Phosphosite changes in cultured primary human cardiac myocytes after brief serum stimulation (rows 1–264 of 7136)

These are commercially sourced primary human cardiac myocytes grown in a dedicated myocyte growth medium. Cultures were serum-starved for four hours and then given 10% fetal bovine serum for 10 minutes, or left unstimulated. Lysates in boiling SDS were digested and enriched for phosphopeptides on Ti-IMAC beads before label-free data-independent acquisition.

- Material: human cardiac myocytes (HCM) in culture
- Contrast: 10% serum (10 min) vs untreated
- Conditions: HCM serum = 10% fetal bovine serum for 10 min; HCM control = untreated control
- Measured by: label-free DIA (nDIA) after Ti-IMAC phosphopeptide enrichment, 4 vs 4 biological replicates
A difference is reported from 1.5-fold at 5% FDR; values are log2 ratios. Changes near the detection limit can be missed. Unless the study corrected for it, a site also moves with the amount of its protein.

Of 23924 phosphorylation sites tested, 3748 were higher and 3388 lower in “HCM serum” than in “HCM control”.

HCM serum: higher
- VIM S47 Vimentin [P08670] [+13.3, 4/4 agree]
- SUDS3 S237 Sin3 histone deacetylase corepressor complex component SDS3 [Q9H7L9] [+11.7, 4/4 agree]
- MTMR3 Y614 Phosphatidylinositol-3,5-bisphosphate 3-phosphatase MTMR3 [Q13615] [+11.1, 4/4 agree]
- SUDS3 S234 Sin3 histone deacetylase corepressor complex component SDS3 [Q9H7L9] [+10.9, 4/4 agree]
- MYADM S16 Myeloid-associated differentiation marker [Q96S97] [+10.3, 4/4 agree]
- MRTFB S209 Myocardin-related transcription factor B [Q9ULH7] [+9.2, 4/4 agree]
- HSPB6 S23 Heat shock protein beta-6 [O14558] [+9.2, 4/4 agree]
- AHNAK2 S1710 Protein AHNAK2 [Q8IVF2] [+9.1, 4/4 agree]
- PRUNE2 S586 Protein prune homolog 2 [Q8WUY3] [+8.9, 4/4 agree]
- ILF3 T504 Interleukin enhancer-binding factor 3 [Q12906] [+8.8, 4/4 agree]
- PEX14 S252 Peroxisomal membrane protein PEX14 [O75381] [+8.8, 4/4 agree]
- RPAP1 S266 RNA polymerase II-associated protein 1 [Q9BWH6] [+8.6, 4/4 agree]
- RGPD4 S919 RanBP2-like and GRIP domain-containing protein 4 [Q7Z3J3] [+8.4, 4/4 agree]
- RBM15B S230 Putative RNA-binding protein 15B [Q8NDT2] [+8.4, 4/4 agree]
- ADAM17 S785 Disintegrin and metalloproteinase domain-containing protein 17 [P78536] [+8.4, 4/4 agree]
- ZC3H14 S390 Zinc finger CCCH domain-containing protein 14 [Q6PJT7] [+8.4, 4/4 agree]
- NUMB S241 Protein numb homolog [P49757] [+8.4, 4/4 agree]
- ARFGEF1 S397 Brefeldin A-inhibited guanine nucleotide-exchange protein 1 [Q9Y6D6] [+8.2, 4/4 agree]
- TPR S646 Nucleoprotein TPR [P12270] [+8.2, 4/4 agree]
- STIM1 S621 Stromal interaction molecule 1 [Q13586] [+8.2, 4/4 agree]
- SETD1A S1169 Histone-lysine N-methyltransferase SETD1A [O15047] [+8.1, 4/4 agree]
- DUS3L S236 tRNA-dihydrouridine(47) synthase [NAD(P)(+)]-like [Q96G46] [+8.1, 4/4 agree]
- KIAA1614 S1115 Uncharacterized protein KIAA1614 [Q5VZ46] [+8.1, 4/4 agree]
- ARFGAP2 S315 ADP-ribosylation factor GTPase-activating protein 2 [Q8N6H7] [+7.9, 4/4 agree]
- PALM2AKAP2 T1011 PALM2-AKAP2 fusion protein [Q9Y2D5] [+7.9, 4/4 agree]
- DLGAP4 S620 Disks large-associated protein 4 [Q9Y2H0] [+7.9, 4/4 agree]
- NFIX S250 Nuclear factor 1 X-type [Q14938] [+7.8, 4/4 agree]
- PLEKHO2 S217 Pleckstrin homology domain-containing family O member 2 [Q8TD55] [+7.8, 4/4 agree]
- NCOR1 S88 Nuclear receptor corepressor 1 [O75376] [+7.8, 4/4 agree]
- LMO7 S1204 LIM domain only protein 7 [Q8WWI1] [+7.8, 4/4 agree]
- WIZ T1153 Protein Wiz [O95785] [+7.7, 4/4 agree]
- CKAP4 S461 Cytoskeleton-associated protein 4 [Q07065] [+7.6, 4/4 agree]
- ATP13A3 Y94 Polyamine-transporting ATPase 13A3 [Q9H7F0] [+7.6, 4/4 agree]
- ZZEF1 T1521 Zinc finger ZZ-type and EF-hand domain-containing protein 1 [O43149] [+7.6, 4/4 agree]
- CDC42BPB S1643 Serine/threonine-protein kinase MRCK beta [Q9Y5S2] [+7.5, 4/4 agree]
- RANBP2 S1400 E3 SUMO-protein ligase RanBP2 [P49792] [+7.5, 4/4 agree]
- HDAC4 Y346 Histone deacetylase 4 [P56524] [+7.5, 4/4 agree]
- CARD10 S520 Caspase recruitment domain-containing protein 10 [Q9BWT7] [+7.5, 4/4 agree]
- TAOK2 S777 Serine/threonine-protein kinase TAO2 [Q9UL54] [+7.5, 4/4 agree]
- MAP1B S2126 Microtubule-associated protein 1B [P46821] [+7.4, 4/4 agree]
- ESYT1 S963 Extended synaptotagmin-1 [Q9BSJ8] [+7.4, 4/4 agree]
- CHAMP1 T152 Chromosome alignment-maintaining phosphoprotein 1 [Q96JM3] [+7.3, 4/4 agree]
- RPS6KC1 S583 Ribosomal protein S6 kinase delta-1 [Q96S38] [+7.3, 4/4 agree]
- NHSL2 S1017 NHS-like protein 2 [Q5HYW2] [+7.3, 4/4 agree]
- TANC2 S1446 Protein TANC2 [Q9HCD6] [+7.3, 4/4 agree]
- PITPNM2 S400 Membrane-associated phosphatidylinositol transfer protein 2 [Q9BZ72] [+7.3, 4/4 agree]
- SLC19A1 S5 Reduced folate transporter [P41440] [+7.3, 4/4 agree]
- SUB1 S55 Activated RNA polymerase II transcriptional coactivator p15 [P53999] [+7.3, 4/4 agree]
- NR3C1 S134 Glucocorticoid receptor [P04150] [+7.2, 4/4 agree]
- ARID5A S300 AT-rich interactive domain-containing protein 5A [Q03989] [+7.1, 4/4 agree]
- OBI1 S716 ORC ubiquitin ligase 1 [Q5W0B1] [+7.1, 4/4 agree]
- USP24 S88 Ubiquitin carboxyl-terminal hydrolase 24 [Q9UPU5] [+7.1, 4/4 agree]
- EPN1 S419 Epsin-1 [Q9Y6I3] [+7.1, 4/4 agree]
- SETD1A T1167 Histone-lysine N-methyltransferase SETD1A [O15047] [+7.1, 4/4 agree]
- CEP170 S724 Centrosomal protein of 170 kDa [Q5SW79] [+7.1, 4/4 agree]
- CDC42BPA S674 Serine/threonine-protein kinase MRCK alpha [Q5VT25] [+7.1, 4/4 agree]
- GGA2 S400 ADP-ribosylation factor-binding protein GGA2 [Q9UJY4] [+7.0, 4/4 agree]
- FLNA S2319 Filamin-A [P21333] [+7.0, 4/4 agree]
- LARP7 S411 La-related protein 7 [Q4G0J3] [+7.0, 4/4 agree]
- NUP153 S522 Nuclear pore complex protein Nup153 [P49790] [+7.0, 4/4 agree]
- NAV1 S654 Neuron navigator 1 [Q8NEY1] [+7.0, 4/4 agree]
- AFTPH S151 Aftiphilin [Q6ULP2] [+7.0, 4/4 agree]
- KIAA1217 S353 Sickle tail protein homolog [Q5T5P2] [+7.0, 4/4 agree]
- TRAF3IP2 Y558 E3 ubiquitin ligase TRAF3IP2 [O43734] [+7.0, 4/4 agree]
- FLNA S2224 Filamin-A [P21333] [+6.9, 4/4 agree]
- MYCBP2 S3426 E3 ubiquitin-protein ligase MYCBP2 [O75592] [+6.9, 4/4 agree]
- CIC T1492 Protein capicua homolog [Q96RK0] [+6.9, 4/4 agree]
- SP100 S191 Nuclear autoantigen Sp-100 [P23497] [+6.9, 4/4 agree]
- ZC3H11A S761 Zinc finger CCCH domain-containing protein 11A [O75152] [+6.9, 4/4 agree]
- CTNND1 Y865 Catenin delta-1 [O60716] [+6.8, 4/4 agree]
- RPS6KA3 T348 Ribosomal protein S6 kinase alpha-3 [P51812] [+6.8, 4/4 agree]
- PCF11 S182 Pre-mRNA cleavage complex 2 protein Pcf11 [O94913] [+6.8, 4/4 agree]
- AFAP1 S277 Actin filament-associated protein 1 [Q8N556] [+6.8, 4/4 agree]
- NFIC S366 Nuclear factor 1 C-type [P08651] [+6.8, 4/4 agree]
- HUWE1 S2593 E3 ubiquitin-protein ligase HUWE1 [Q7Z6Z7] [+6.8, 4/4 agree]
- FRYL T1915 Protein furry homolog-like [O94915] [+6.7, 4/4 agree]
- EEF1B2 S141 Elongation factor 1-beta [P24534] [+6.7, 4/4 agree]
- ITFG2 S104 KICSTOR complex protein ITFG2 [Q969R8] [+6.7, 4/4 agree]
- KIRREL1 S645 Kin of IRRE-like protein 1 [Q96J84] [+6.7, 4/4 agree]
- FAM8A1 T195 Protein FAM8A1 [Q9UBU6] [+6.7, 4/4 agree]
- KIF13B S1400 Kinesin-like protein KIF13B [Q9NQT8] [+6.7, 4/4 agree]
- FCHSD2 S665 F-BAR and double SH3 domains protein 2 [O94868] [+6.7, 4/4 agree]
- UTRN S2223 Utrophin [P46939] [+6.6, 4/4 agree]
- TP53BP1 S1426 TP53-binding protein 1 [Q12888] [+6.6, 4/4 agree]
- DCLK1 T34 Serine/threonine-protein kinase DCLK1 [O15075] [+6.6, 4/4 agree]
- SQOR T342 Sulfide:quinone oxidoreductase, mitochondrial [Q9Y6N5] [+6.6, 4/4 agree]
- COPS7B S225 COP9 signalosome complex subunit 7b [Q9H9Q2] [+6.6, 4/4 agree]
- TACC1 S316 Transforming acidic coiled-coil-containing protein 1 [O75410] [+6.5, 4/4 agree]
- SETD1A T1088 Histone-lysine N-methyltransferase SETD1A [O15047] [+6.4, 4/4 agree]
- ZNF638 S299 Zinc finger protein 638 [Q14966] [+6.4, 4/4 agree]
- MAGED2 S264 Melanoma-associated antigen D2 [Q9UNF1] [+6.4, 4/4 agree]
- PROSER1 S613 Proline and serine-rich protein 1 [Q86XN7] [+6.3, 4/4 agree]
- CCDC88A S1796 Girdin [Q3V6T2] [+6.3, 4/4 agree]
- POLR2M S178 DNA-directed RNA polymerase II subunit GRINL1A [P0CAP2] [+6.3, 4/4 agree]
- ECPAS T1046 Proteasome adapter and scaffold protein ECM29 [Q5VYK3] [+6.3, 4/4 agree]
- AKAP11 S273 A-kinase anchor protein 11 [Q9UKA4] [+6.3, 4/4 agree]
- PIK3R4 S925 Phosphoinositide 3-kinase regulatory subunit 4 [Q99570] [+6.3, 4/4 agree]
- WASHC2C T6 WASH complex subunit 2C [Q9Y4E1] [+6.2, 4/4 agree]
- ARHGAP24 S625 Rho GTPase-activating protein 24 [Q8N264] [+6.2, 4/4 agree]
- AHDC1 T34 Transcription factor Gibbin [Q5TGY3] [+6.2, 4/4 agree]
- MTMR3 S909 Phosphatidylinositol-3,5-bisphosphate 3-phosphatase MTMR3 [Q13615] [+6.2, 4/4 agree]
- FGFR1 S447 Fibroblast growth factor receptor 1 [P11362] [+6.2, 4/4 agree]
- ANK2 S3840 Ankyrin-2 [Q01484] [+6.2, 4/4 agree]
- FAM131B S102 Protein FAM131B [Q86XD5] [+6.2, 4/4 agree]
- WASF2 S296 Actin-binding protein WASF2 [Q9Y6W5] [+6.1, 4/4 agree]
- DCBLD2 S720 Discoidin, CUB and LCCL domain-containing protein 2 [Q96PD2] [+6.1, 4/4 agree]
- FRMD5 T466 FERM domain-containing protein 5 [Q7Z6J6] [+6.1, 4/4 agree]
- PEAK1 S540 Inactive tyrosine-protein kinase PEAK1 [Q9H792] [+6.1, 4/4 agree]
- ANK3 S1898 Ankyrin-3 [Q12955] [+6.1, 4/4 agree]
- PIP4P2 S14 Type 2 phosphatidylinositol 4,5-bisphosphate 4-phosphatase [Q8N4L2] [+6.1, 4/4 agree]
- PAPOLA S718 Poly(A) polymerase alpha [P51003] [+6.1, 4/4 agree]
- MCRIP1 T30 Mapk-regulated corepressor-interacting protein 1 [C9JLW8] [+6.1, 4/4 agree]
- MTFR1 T132 Mitochondrial fission regulator 1 [Q15390] [+6.1, 4/4 agree]
- HIVEP1 S1184 Zinc finger protein 40 [P15822] [+6.1, 4/4 agree]
- KLF4 S236 Krueppel-like factor 4 [O43474] [+6.1, 4/4 agree]
- WDR7 S1154 WD repeat-containing protein 7 [Q9Y4E6] [+6.1, 4/4 agree]
- RANBP2 S1869 E3 SUMO-protein ligase RanBP2 [P49792] [+6.0, 4/4 agree]
- LRRC41 S326 Leucine-rich repeat-containing protein 41 [Q15345] [+6.0, 4/4 agree]
- NCKIPSD S147 NCK-interacting protein with SH3 domain [Q9NZQ3] [+6.0, 4/4 agree]
- TRIO S2282 Triple functional domain protein [O75962] [+6.0, 4/4 agree]
- ASPSCR1 S502 Tether containing UBX domain for GLUT4 [Q9BZE9] [+6.0, 4/4 agree]
- SMARCE1 T12 SWI/SNF-related matrix-associated actin-dependent regulator of chromatin subfamily E member 1 [Q969G3] [+6.0, 4/4 agree]
- BAIAP2 S492 BAR/IMD domain-containing adapter protein 2 [Q9UQB8] [+6.0, 4/4 agree]
- NLGN2 S720 Neuroligin-2 [Q8NFZ4] [+6.0, 4/4 agree]
- FBXO42 S373 F-box only protein 42 [Q6P3S6] [+6.0, 4/4 agree]
- SRGAP1 S1005 SLIT-ROBO Rho GTPase-activating protein 1 [Q7Z6B7] [+6.0, 4/4 agree]
- TOR1AIP1 S154 Torsin-1A-interacting protein 1 [Q5JTV8] [+5.9, 4/4 agree]
- ARHGAP29 S1187 Rho GTPase-activating protein 29 [Q52LW3] [+5.9, 4/4 agree]
- AHDC1 T41 Transcription factor Gibbin [Q5TGY3] [+5.9, 4/4 agree]
- ABCC3 S911 ATP-binding cassette sub-family C member 3 [O15438] [+5.9, 4/4 agree]
- ERBIN S915 Erbin [Q96RT1] [+5.9, 4/4 agree]
- SVIL T384 Supervillin [O95425] [+5.9, 4/4 agree]

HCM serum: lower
- AHNAK S4993 Neuroblast differentiation-associated protein AHNAK [Q09666] [-12.0, 4/4 agree]
- RICTOR T1295 Rapamycin-insensitive companion of mTOR [Q6R327] [-10.7, 4/4 agree]
- TNKS1BP1 S714 182 kDa tankyrase-1-binding protein [Q9C0C2] [-10.0, 4/4 agree]
- DOCK1 S1756 Dedicator of cytokinesis protein 1 [Q14185] [-9.6, 4/4 agree]
- HERC1 T1429 Probable E3 ubiquitin-protein ligase HERC1 [Q15751] [-9.1, 4/4 agree]
- SYNJ1 S1392 Synaptojanin-1 [O43426] [-9.1, 4/4 agree]
- TNS1 S983 Tensin-1 [Q9HBL0] [-9.1, 4/4 agree]
- SRGAP1 S886 SLIT-ROBO Rho GTPase-activating protein 1 [Q7Z6B7] [-9.0, 4/4 agree]
- MACF1 S2006 Microtubule-actin cross-linking factor 1, isoforms 1/2/3/4/5 [Q9UPN3] [-8.7, 4/4 agree]
- PLEKHG2 S1317 Pleckstrin homology domain-containing family G member 2 [Q9H7P9] [-8.5, 4/4 agree]
- KLF3 S101 Krueppel-like factor 3 [P57682] [-8.4, 4/4 agree]
- KANK2 S151 KN motif and ankyrin repeat domain-containing protein 2 [Q63ZY3] [-8.3, 4/4 agree]
- FHOD1 S486 FH1/FH2 domain-containing protein 1 [Q9Y613] [-8.3, 4/4 agree]
- BAIAP2 S454 BAR/IMD domain-containing adapter protein 2 [Q9UQB8] [-8.2, 4/4 agree]
- ADD3 S679 Gamma-adducin [Q9UEY8] [-8.2, 4/4 agree]
- DYNC1LI2 S407 Cytoplasmic dynein 1 light intermediate chain 2 [O43237] [-8.0, 4/4 agree]
- TBC1D4 S106 TBC1 domain family member 4 [O60343] [-8.0, 4/4 agree]
- SRRM2 S1542 Serine/arginine repetitive matrix protein 2 [Q9UQ35] [-8.0, 4/4 agree]
- MPZL1 S204 Myelin protein zero-like protein 1 [O95297] [-8.0, 4/4 agree]
- TAF3 T237 Transcription initiation factor TFIID subunit 3 [Q5VWG9] [-8.0, 4/4 agree]
- ANKLE2 S868 Ankyrin repeat and LEM domain-containing protein 2 [Q86XL3] [-8.0, 4/4 agree]
- SOCS6 S165 Suppressor of cytokine signaling 6 [O14544] [-7.9, 4/4 agree]
- LIPE S951 Hormone-sensitive lipase [Q05469] [-7.9, 4/4 agree]
- RAF1 S296 RAF proto-oncogene serine/threonine-protein kinase [P04049] [-7.8, 4/4 agree]
- PTMA S10 Prothymosin alpha [P06454] [-7.8, 4/4 agree]
- MICALL2 T723 MICAL-like protein 2 [Q8IY33] [-7.8, 4/4 agree]
- MICALL1 T467 MICAL-like protein 1 [Q8N3F8] [-7.8, 4/4 agree]
- PPP1R13L S102 RelA-associated inhibitor [Q8WUF5] [-7.8, 4/4 agree]
- ESYT2 S736 Extended synaptotagmin-2 [A0FGR8] [-7.7, 4/4 agree]
- XRN2 S471 5'-3' exoribonuclease 2 [Q9H0D6] [-7.7, 4/4 agree]
- ARHGEF40 S1426 Rho guanine nucleotide exchange factor 40 [Q8TER5] [-7.7, 4/4 agree]
- CNOT2 S170 CCR4-NOT transcription complex subunit 2 [Q9NZN8] [-7.7, 4/4 agree]
- PPP1R12A S591 Protein phosphatase 1 regulatory subunit 12A [O14974] [-7.6, 4/4 agree]
- TRPM7 S1851 Transient receptor potential cation channel subfamily M member 7 [Q96QT4] [-7.6, 4/4 agree]
- AGFG1 T177 Arf-GAP domain and FG repeat-containing protein 1 [P52594] [-7.6, 4/4 agree]
- AFAP1 S343 Actin filament-associated protein 1 [Q8N556] [-7.6, 4/4 agree]
- MED26 T323 Mediator of RNA polymerase II transcription subunit 26 [O95402] [-7.5, 4/4 agree]
- TONSL S905 Tonsoku-like protein [Q96HA7] [-7.5, 4/4 agree]
- IQSEC1 S105 IQ motif and SEC7 domain-containing protein 1 [Q6DN90] [-7.5, 4/4 agree]
- RALBP1 S10 RalA-binding protein 1 [Q15311] [-7.4, 4/4 agree]
- DYNC1LI2 S205 Cytoplasmic dynein 1 light intermediate chain 2 [O43237] [-7.4, 4/4 agree]
- BICRA S919 BRD4-interacting chromatin-remodeling complex-associated protein [Q9NZM4] [-7.4, 4/4 agree]
- SH3BP4 S44 SH3 domain-binding protein 4 [Q9P0V3] [-7.4, 4/4 agree]
- BCL9L S942 B-cell CLL/lymphoma 9-like protein [Q86UU0] [-7.3, 4/4 agree]
- TBC1D10A S407 TBC1 domain family member 10A [Q9BXI6] [-7.3, 4/4 agree]
- BCL9L S934 B-cell CLL/lymphoma 9-like protein [Q86UU0] [-7.3, 4/4 agree]
- PKP4 S233 Plakophilin-4 [Q99569] [-7.3, 4/4 agree]
- CDKN1A S98 Cyclin-dependent kinase inhibitor 1 [P38936] [-7.3, 4/4 agree]
- PLEKHO1 T254 Pleckstrin homology domain-containing family O member 1 [Q53GL0] [-7.2, 4/4 agree]
- RGL1 S629 Ral guanine nucleotide dissociation stimulator-like 1 [Q9NZL6] [-7.2, 4/4 agree]
- SNX9 S121 Sorting nexin-9 [Q9Y5X1] [-7.2, 4/4 agree]
- PHLDB1 S1002 Pleckstrin homology-like domain family B member 1 [Q86UU1] [-7.1, 4/4 agree]
- PRKD3 S31 Serine/threonine-protein kinase D3 [O94806] [-7.1, 4/4 agree]
- ZYX S13 Zyxin [Q15942] [-7.1, 4/4 agree]
- ZC3H7B S217 Zinc finger CCCH domain-containing protein 7B [Q9UGR2] [-7.1, 4/4 agree]
- ZEB2 S360 Zinc finger E-box-binding homeobox 2 [O60315] [-7.0, 4/4 agree]
- IRS1 S531 Insulin receptor substrate 1 [P35568] [-7.0, 4/4 agree]
- CSNK1D S361 Casein kinase I isoform delta [P48730] [-6.9, 4/4 agree]
- VIM S26 Vimentin [P08670] [-6.9, 4/4 agree]
- CLIP1 S310 CAP-Gly domain-containing linker protein 1 [P30622] [-6.9, 4/4 agree]
- PLEKHA3 S201 Pleckstrin homology domain-containing family A member 3 [Q9HB20] [-6.9, 4/4 agree]
- LPAR1 S347 Lysophosphatidic acid receptor 1 [Q92633] [-6.8, 4/4 agree]
- RASAL2 S736 Ras GTPase-activating protein nGAP [Q9UJF2] [-6.8, 4/4 agree]
- PPP1R37 S597 Protein phosphatase 1 regulatory subunit 37 [O75864] [-6.8, 4/4 agree]
- SASH1 T768 SAM and SH3 domain-containing protein 1 [O94885] [-6.8, 4/4 agree]
- VGLL4 S200 Transcription cofactor vestigial-like protein 4 [Q14135] [-6.8, 4/4 agree]
- ZNF687 S374 Zinc finger protein 687 [Q8N1G0] [-6.8, 4/4 agree]
- ACIN1 S482 Apoptotic chromatin condensation inducer in the nucleus [Q9UKV3] [-6.8, 4/4 agree]
- LRRFIP2 S323 Leucine-rich repeat flightless-interacting protein 2 [Q9Y608] [-6.8, 4/4 agree]
- PRAG1 T801 Inactive tyrosine-protein kinase PRAG1 [Q86YV5] [-6.8, 4/4 agree]
- ANK2 Y915 Ankyrin-2 [Q01484] [-6.7, 4/4 agree]
- RAB11FIP2 S429 Rab11 family-interacting protein 2 [Q7L804] [-6.7, 4/4 agree]
- AFAP1 T689 Actin filament-associated protein 1 [Q8N556] [-6.7, 4/4 agree]
- THOP1 S16 Thimet oligopeptidase [P52888] [-6.7, 4/4 agree]
- XRN2 S475 5'-3' exoribonuclease 2 [Q9H0D6] [-6.7, 4/4 agree]
- MAP1S S547 Microtubule-associated protein 1S [Q66K74] [-6.6, 4/4 agree]
- MAP4K4 T874 Mitogen-activated protein kinase kinase kinase kinase 4 [O95819] [-6.6, 4/4 agree]
- RICTOR S1235 Rapamycin-insensitive companion of mTOR [Q6R327] [-6.6, 4/4 agree]
- CEP131 S76 Centrosomal protein of 131 kDa [Q9UPN4] [-6.5, 4/4 agree]
- ADRM1 S211 Proteasomal ubiquitin receptor ADRM1 [Q16186] [-6.5, 4/4 agree]
- OPTN S7 Optineurin [Q96CV9] [-6.5, 4/4 agree]
- TOM1 S464 Target of Myb1 membrane trafficking protein [O60784] [-6.5, 4/4 agree]
- MED1 T1032 Mediator of RNA polymerase II transcription subunit 1 [Q15648] [-6.5, 4/4 agree]
- SYNPO2 S1064 Synaptopodin-2 [Q9UMS6] [-6.4, 4/4 agree]
- GOLGA4 T31 Golgin subfamily A member 4 [Q13439] [-6.4, 4/4 agree]
- CCDC88A S1533 Girdin [Q3V6T2] [-6.4, 4/4 agree]
- NFIA S360 Nuclear factor 1 A-type [Q12857] [-6.4, 4/4 agree]
- PGAM1 T96 Phosphoglycerate mutase 1 [P18669] [-6.4, 4/4 agree]
- SH2D5 S231 SH2 domain-containing protein 5 [Q6ZV89] [-6.4, 4/4 agree]
- AGAP1 T300 Arf-GAP with GTPase, ANK repeat and PH domain-containing protein 1 [Q9UPQ3] [-6.4, 4/4 agree]
- EPN1 T464 Epsin-1 [Q9Y6I3] [-6.3, 4/4 agree]
- TRIO T2443 Triple functional domain protein [O75962] [-6.3, 4/4 agree]
- GPRC5A S345 Retinoic acid-induced protein 3 [Q8NFJ5] [-6.3, 4/4 agree]
- LARP4B T518 La-related protein 4B [Q92615] [-6.3, 4/4 agree]
- ASH1L S1748 Histone-lysine N-methyltransferase ASH1L [Q9NR48] [-6.3, 4/4 agree]
- PHLDB1 S539 Pleckstrin homology-like domain family B member 1 [Q86UU1] [-6.3, 4/4 agree]
- DDX42 S751 ATP-dependent RNA helicase DDX42 [Q86XP3] [-6.3, 4/4 agree]
- SASH1 S839 SAM and SH3 domain-containing protein 1 [O94885] [-6.3, 4/4 agree]
- TMEM63B S115 Mechanosensitive cation channel TMEM63B [Q5T3F8] [-6.3, 4/4 agree]
- R3HDM1 S884 R3H domain-containing protein 1 [Q15032] [-6.2, 4/4 agree]
- LAMA4 S951 Laminin subunit alpha-4 [Q16363] [-6.2, 4/4 agree]
- GJA1 S279 Gap junction alpha-1 protein [P17302] [-6.2, 4/4 agree]
- ZNRF1 S50 E3 ubiquitin-protein ligase ZNRF1 [Q8ND25] [-6.2, 4/4 agree]
- CAMSAP2 Y419 Calmodulin-regulated spectrin-associated protein 2 [Q08AD1] [-6.2, 4/4 agree]
- MBD1 S465 Methyl-CpG-binding domain protein 1 [Q9UIS9] [-6.2, 4/4 agree]
- USP34 Y2932 Ubiquitin carboxyl-terminal hydrolase 34 [Q70CQ2] [-6.2, 4/4 agree]
- CCDC9 S376 Coiled-coil domain-containing protein 9 [Q9Y3X0] [-6.1, 4/4 agree]
- NUP214 S430 Nuclear pore complex protein Nup214 [P35658] [-6.1, 4/4 agree]
- UTRN S2211 Utrophin [P46939] [-6.1, 4/4 agree]
- ARHGAP1 S50 Rho GTPase-activating protein 1 [Q07960] [-6.1, 4/4 agree]
- IRS1 S1043 Insulin receptor substrate 1 [P35568] [-6.1, 4/4 agree]
- FMNL3 S93 Formin-like protein 3 [Q8IVF7] [-6.1, 4/4 agree]
- EPG5 S188 Ectopic P granules protein 5 homolog [Q9HCE0] [-6.1, 4/4 agree]
- R3HDM1 S888 R3H domain-containing protein 1 [Q15032] [-6.1, 4/4 agree]
- GNB2 T29 Guanine nucleotide-binding protein G(I)/G(S)/G(T) subunit beta-2 [P62879] [-6.1, 4/4 agree]
- WDCP S468 WD repeat and coiled-coil-containing protein [Q9H6R7] [-6.1, 4/4 agree]
- MINK1 S733 Misshapen-like kinase 1 [Q8N4C8] [-6.1, 4/4 agree]
- PRKD3 S543 Serine/threonine-protein kinase D3 [O94806] [-6.0, 4/4 agree]
- ZDHHC5 S371 Palmitoyltransferase ZDHHC5 [Q9C0B5] [-6.0, 4/4 agree]
- U2AF2 T126 Splicing factor U2AF 65 kDa subunit [P26368] [-6.0, 4/4 agree]
- ANKS1A S626 Ankyrin repeat and SAM domain-containing protein 1A [Q92625] [-6.0, 4/4 agree]
- HYCC2 S416 Hyccin 2 [Q8IXS8] [-6.0, 4/4 agree]
- SPAST T303 Spastin [Q9UBP0] [-6.0, 4/4 agree]
- NHSL2 Y1012 NHS-like protein 2 [Q5HYW2] [-6.0, 4/4 agree]
- C2CD2L S374 Phospholipid transfer protein C2CD2L [O14523] [-6.0, 4/4 agree]
- RTTN S310 Rotatin [Q86VV8] [-6.0, 4/4 agree]
- DEPDC5 S831 GATOR1 complex protein DEPDC5 [O75140] [-6.0, 4/4 agree]
- TMEM94 S445 Transmembrane protein 94 [Q12767] [-5.9, 4/4 agree]
- RTL5 S528 Retrotransposon Gag-like protein 5 [Q5HYW3] [-5.9, 4/4 agree]
- TTC28 S2117 Tetratricopeptide repeat protein 28 [Q96AY4] [-5.9, 4/4 agree]
- VDAC3 T4 Non-selective voltage-gated ion channel VDAC3 [Q9Y277] [-5.9, 4/4 agree]
- ZMYM3 S51 Zinc finger MYM-type protein 3 [Q14202] [-5.8, 4/4 agree]

Vimentin S47 shows the largest rise, and sites on the small heat-shock protein HSPB6 and on MRTFB, a regulator of actin-responsive transcription, also rise. Proliferating cultured cardiac myocytes of this kind are rich in vimentin and lack the mature contractile state of heart muscle, so the response is that of a cultured cell, not of adult myocardium. The largest folds come from sites detected in essentially one condition, so their size is not a measured ratio.